vps-2 (Related to yeast Vacuolar Protein Sorting factor) in Caenorhabditis elegans [Q9U2F6]

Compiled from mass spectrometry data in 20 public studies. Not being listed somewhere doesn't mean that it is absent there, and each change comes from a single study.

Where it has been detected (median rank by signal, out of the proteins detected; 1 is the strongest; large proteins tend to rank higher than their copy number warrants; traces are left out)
young adult	rank 1200 of 5200 (2 studies, 750 to 1600)
whole organism	rank 1100 of 4100 (6 studies, 690 to 2800)
embryo	rank 1000 of 1900 (1 study)
dauer larva	rank 1300 of 3100 (1 study)
whole body	rank 1700 of 5100 (4 studies, 1200 to 2400)
whole animal	rank 1700 of 5000 (3 studies, 1000 to 2600)
gonad	rank 1600 of 2500 (1 study)

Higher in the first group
insoluble protein aggregates from Caenorhabditis elegans; day 6 vs day 0, wild type: 2× (n=3)
soluble fraction of lysate from non-synchronized hsp-17 deletion Caenorhabditis elegans heated at 37 °C; added Sip1 vs no added chaperone: 2.2× (n=4)
whole adult C. elegans worms; day 15 vs day 1 of adulthood, wild type: 1.6× (n=4)

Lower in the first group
whole daf-2(e1370) mutant Caenorhabditis elegans larvae; L3 larvae (exiting dauer) vs dauer larvae: 4.4× (n=3)
insoluble fraction of lysate from non-synchronized hsp-17 deletion Caenorhabditis elegans heated at 37 °C; added Sip1 vs no added chaperone: 3.9× (n=4)